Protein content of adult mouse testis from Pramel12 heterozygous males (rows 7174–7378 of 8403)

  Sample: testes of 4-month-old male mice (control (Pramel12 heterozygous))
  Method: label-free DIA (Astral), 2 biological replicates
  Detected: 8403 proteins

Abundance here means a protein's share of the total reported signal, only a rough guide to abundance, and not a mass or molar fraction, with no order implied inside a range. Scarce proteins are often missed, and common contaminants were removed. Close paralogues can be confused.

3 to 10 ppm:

| Symbol | Protein |
| --- | --- |
| Abca9 | ATP-binding cassette sub-family A member 9 |
| Abcc4 | ATP-binding cassette sub-family C member 4 |
| Abhd2 | Monoacylglycerol lipase ABHD2 |
| Abl2 | Tyrosine-protein kinase ABL2 |
| Adat1 | tRNA-specific adenosine deaminase 1 |
| Adgre5 | Adhesion G protein-coupled receptor E5 |
| Alas1 | 5-aminolevulinate synthase, non-specific, mitochondrial |
| Alg3 | Dol-P-Man:Man(5)GlcNAc(2)-PP-Dol alpha-1,3-mannosyltransferase |
| Ank1 | Ankyrin-1 |
| Ap3m2 | AP-3 complex subunit mu-2 |
| Ap5m1 | AP-5 complex subunit mu-1 |
| Ar | Androgen receptor |
| Arhgap20 | Rho GTPase-activating protein 20 |
| Arhgap31 | Rho GTPase-activating protein 31 |
| Arl13a | ADP-ribosylation factor-like protein 13A |
| Atg4c | Cysteine protease ATG4C |
| B3galt6 | Beta-1,3-galactosyltransferase 6 |
| Bag4 | BAG family molecular chaperone regulator 4 |
| Ca4 | Carbonic anhydrase 4 |
| Ca7 | Carbonic anhydrase 7 |
| Caap1 | Caspase activity and apoptosis inhibitor 1 |
| Calhm2 | Calcium homeostasis modulator protein 2 |
| Camsap2 | Calmodulin-regulated spectrin-associated protein 2 |
| CB074_MOUSE | Uncharacterized protein C2orf74 homolog |
| Ccdc159 | Coiled-coil domain-containing protein 159 |
| Ccdc187 | Coiled-coil domain-containing protein 187 |
| Ccdc50 | Coiled-coil domain-containing protein 50 |
| Ccdc83 | Coiled-coil domain-containing protein 83 |
| Cd99l2 | CD99 antigen-like protein 2 |
| Cdc42ep5 | Cdc42 effector protein 5 |
| Cep120 | Centrosomal protein of 120 kDa |
| Cep57 | Centrosomal protein of 57 kDa |
| Cerk | Ceramide kinase |
| Cln3 | Battenin |
| Cmtm7 | CKLF-like MARVEL transmembrane domain-containing protein 7 |
| Cnrip1 | CB1 cannabinoid receptor-interacting protein 1 |
| Cntrl | Centriolin |
| Cpeb4 | Cytoplasmic polyadenylation element-binding protein 4 |
| Crmp1 | Dihydropyrimidinase-related protein 1 |
| Cry2 | Cryptochrome-2 |
| Csrp2 | Cysteine and glycine-rich protein 2 |
| Daglb | Diacylglycerol lipase-beta |
| Ddx47 | Probable ATP-dependent RNA helicase DDX47 |
| Dgkd | Diacylglycerol kinase delta |
| Dhrs3 | Short-chain dehydrogenase/reductase 3 |
| Dimt1 | Dimethyladenosine transferase |
| Dock11 | Dedicator of cytokinesis protein 11 |
| Dtnb | Dystrobrevin beta |
| Elmo2 | Engulfment and cell motility protein 2 |
| Emilin3 | EMILIN-3 |
| Eml1 | Echinoderm microtubule-associated protein-like 1 |
| Exd1 | piRNA biogenesis protein EXD1 |
| Ezhip | EZH inhibitory protein |
| Fam114a1 | Protein Noxp20 |
| Fam185a | Protein FAM185A |
| Fbh1 | F-box DNA helicase 1 |
| Fbrs | Probable fibrosin-1 |
| Ferry3 | FERRY endosomal RAB5 effector complex subunit 3 |
| Fndc3b | Fibronectin type III domain-containing protein 3B |
| Ftsj3 | pre-rRNA 2'-O-ribose RNA methyltransferase FTSJ3 |
| Fzr1 | Fizzy-related protein homolog |
| Gigyf1 | GRB10-interacting GYF protein 1 |
| Gimap4 | GTPase IMAP family member 4 |
| Gp1bb | Platelet glycoprotein Ib beta chain |
| Gprasp2 | G-protein coupled receptor-associated sorting protein 2 |
| Gps2 | G protein pathway suppressor 2 |
| Gpx7 | Glutathione peroxidase 7 |
| Gramd1c | Protein Aster-C |
| Grb14 | Growth factor receptor-bound protein 14 |
| Gucy1b1 | Guanylate cyclase soluble subunit beta-1 |
| H2-Ab1 | H-2 class II histocompatibility antigen, A beta chain |
| Helq | Helicase POLQ-like |
| Herpud2 | Homocysteine-responsive endoplasmic reticulum-resident ubiquitin-like domain member 2 protein |
| Hmces | Abasic site processing protein HMCES |
| Hus1 | Checkpoint protein HUS1 |
| HVM36_MOUSE | Ig heavy chain V region 441 |
| Impa2 | Inositol monophosphatase 2 |
| Kctd13 | BTB/POZ domain-containing adapter for CUL3-mediated RhoA degradation protein 1 |
| Keap1 | Kelch-like ECH-associated protein 1 |
| Klhdc9 | Kelch domain-containing protein 9 |
| Klhl22 | Kelch-like protein 22 |
| Krr1 | KRR1 small subunit processome component homolog |
| Ldb3 | LIM domain-binding protein 3 |
| Lgals3bp | Galectin-3-binding protein |
| Lin28a | Protein lin-28 homolog A |
| Lin28b | Protein lin-28 homolog B |
| Ltbp2 | Latent-transforming growth factor beta-binding protein 2 |
| Lyrm7 | Complex III assembly factor LYRM7 |
| Lyst | Lysosomal-trafficking regulator |
| Macrod2 | ADP-ribose glycohydrolase MACROD2 |
| Maf1 | Repressor of RNA polymerase III transcription MAF1 homolog |
| Malt1 | Mucosa-associated lymphoid tissue lymphoma translocation protein 1 homolog |
| Map1a | Microtubule-associated protein 1A |
| Map7d3 | MAP7 domain-containing protein 3 |
| Mapk7 | Mitogen-activated protein kinase 7 |
| Mastl | Serine/threonine-protein kinase greatwall |
| Mbl2 | Mannose-binding protein C |
| Mcl1 | Induced myeloid leukemia cell differentiation protein Mcl-1 homolog |
| Mdm2 | E3 ubiquitin-protein ligase Mdm2 |
| Med21 | Mediator of RNA polymerase II transcription subunit 21 |
| Men1 | Menin |
| Metap1d | Methionine aminopeptidase 1D, mitochondrial |
| Mib2 | E3 ubiquitin-protein ligase MIB2 |
| Mrpl32 | Large ribosomal subunit protein bL32m |
| Mtmr10 | Myotubularin-related protein 10 |
| Mtmr7 | Phosphatidylinositol-3-phosphate phosphatase MTMR7 |
| Naa16 | N-alpha-acetyltransferase 16, NatA auxiliary subunit |
| Naprt | Nicotinate phosphoribosyltransferase |
| Ncapd3 | Condensin-2 complex subunit D3 |
| Ncaph2 | Condensin-2 complex subunit H2 |
| Nfkb2 | Nuclear factor NF-kappa-B p100 subunit |
| Nfya | Nuclear transcription factor Y subunit alpha |
| Ngdn | Neuroguidin |
| Nop14 | Nucleolar protein 14 |
| Nr2c2ap | Nuclear receptor 2C2-associated protein |
| Nrk | Nik-related protein kinase |
| Ntn4 | Netrin-4 |
| Nxnl2 | Nucleoredoxin-like protein 2 |
| Ocrl | Inositol polyphosphate 5-phosphatase OCRL |
| Orai1 | Calcium release-activated calcium channel protein 1 |
| Orc2 | Origin recognition complex subunit 2 |
| Orc6 | Origin recognition complex subunit 6 |
| Parp10 | Protein mono-ADP-ribosyltransferase PARP10 |
| Pbld2 | Phenazine biosynthesis-like domain-containing protein 2 |
| Pcp4l1 | Purkinje cell protein 4-like protein 1 |
| Pdcd7 | Programmed cell death protein 7 |
| Pglyrp2 | N-acetylmuramoyl-L-alanine amidase |
| Phc2 | Polyhomeotic-like protein 2 |
| Pi4kb | Phosphatidylinositol 4-kinase beta |
| Pigm | GPI alpha-1,4-mannosyltransferase I, catalytic subunit |
| Pik3ca | Phosphatidylinositol 4,5-bisphosphate 3-kinase catalytic subunit alpha isoform |
| Pknox1 | Homeobox protein PKNOX1 |
| Plekho1 | Pleckstrin homology domain-containing family O member 1 |
| Polr3g | DNA-directed RNA polymerase III subunit RPC7 |
| Polr3k | DNA-directed RNA polymerase III subunit RPC10 |
| Pomp | Proteasome maturation protein |
| Ppm1m | Protein phosphatase 1M |
| Ppp1r16a | Protein phosphatase 1 regulatory subunit 16A |
| Ppp2r3d | Serine/threonine-protein phosphatase 2A regulatory subunit B'' subunit delta |
| Prkca | Protein kinase C alpha type |
| Prmt3 | Protein arginine N-methyltransferase 3 |
| Prss38 | Serine protease 38 |
| Prxl2b | Prostamide/prostaglandin F synthase |
| Ptdss1 | Phosphatidylserine synthase 1 |
| Ptprg | Receptor-type tyrosine-protein phosphatase gamma |
| Pxdn | Peroxidasin homolog |
| Rap2a | Ras-related protein Rap-2a |
| Rasa3 | Ras GTPase-activating protein 3 |
| Rbpms2 | RNA-binding protein with multiple splicing 2 |
| Rcbtb1 | RCC1 and BTB domain-containing protein 1 |
| Rgl1 | Ral guanine nucleotide dissociation stimulator-like 1 |
| Rit1 | GTP-binding protein Rit1 |
| Rnaseh1 | Ribonuclease H1 |
| Rsl24d1 | Probable ribosome biogenesis protein RLP24 |
| Samd1 | Sterile alpha motif domain-containing protein 1 |
| Sdhaf2 | Succinate dehydrogenase assembly factor 2, mitochondrial |
| Sec11c | Signal peptidase complex catalytic subunit SEC11C |
| Selenok | Selenoprotein K |
| Sh3rf2 | E3 ubiquitin-protein ligase SH3RF2 |
| Siah1a | E3 ubiquitin-protein ligase SIAH1A |
| Sipa1l1 | Signal-induced proliferation-associated 1-like protein 1 |
| Slc25a16 | Solute carrier family 25 member 16 |
| Slc25a33 | Solute carrier family 25 member 33 |
| Slc30a5 | Proton-coupled zinc antiporter SLC30A5 |
| Slc30a6 | Zinc transporter 6 |
| Slc38a9 | Neutral amino acid transporter 9 |
| Smarca1 | SWI/SNF-related matrix-associated actin-dependent regulator of chromatin subfamily A member 1 |
| Smarcad1 | SWI/SNF-related matrix-associated actin-dependent regulator of chromatin subfamily A containing DEAD/H box 1 |
| Snca | Alpha-synuclein |
| Spata31 | Spermatogenesis-associated protein 31 |
| Sphk1 | Sphingosine kinase 1 |
| Spint2 | Kunitz-type protease inhibitor 2 |
| Stat5b | Signal transducer and activator of transcription 5B |
| Stbd1 | Starch-binding domain-containing protein 1 |
| Stim2 | Stromal interaction molecule 2 |
| Suds3 | Sin3 histone deacetylase corepressor complex component SDS3 |
| Tada3 | Transcriptional adapter 3 |
| Taf3 | Transcription initiation factor TFIID subunit 3 |
| Taf4b | Transcription initiation factor TFIID subunit 4B |
| Tbc1d24 | TBC1 domain family member 24 |
| Tctn3 | Tectonic-3 |
| Terf2ip | Telomeric repeat-binding factor 2-interacting protein 1 |
| Tesk2 | Dual specificity testis-specific protein kinase 2 |
| Tex47 | Testis-expressed protein 47 |
| Them6 | Protein THEM6 |
| Timp2 | Metalloproteinase inhibitor 2 |
| Tmc7 | Transmembrane channel-like protein 7 |
| Tmem248 | Transmembrane protein 248 |
| Traf6 | TNF receptor-associated factor 6 |
| Trim26 | Tripartite motif-containing protein 26 |
| Trip10 | Cdc42-interacting protein 4 |
| Trpc4ap | Short transient receptor potential channel 4-associated protein |
| Ttll9 | Probable tubulin polyglutamylase TTLL9 |
| Ttyh2 | Protein tweety homolog 2 |
| Txnip | Thioredoxin-interacting protein |
| Ubp1 | Upstream-binding protein 1 |
| Utp25 | U3 small nucleolar RNA-associated protein 25 homolog |
| Vps37b | Vacuolar protein sorting-associated protein 37B |
| Wdr59 | GATOR2 complex protein WDR59 |
| Wdr83 | WD repeat domain-containing protein 83 |
| Wfdc3 | WAP four-disulfide core domain protein 3 |
| Zcchc2 | Zinc finger CCHC domain-containing protein 2 |
| Zdhhc6 | Palmitoyltransferase ZDHHC6 |
| Znf687 | Zinc finger protein 687 |
| Znhit6 | Box C/D snoRNA protein 1 |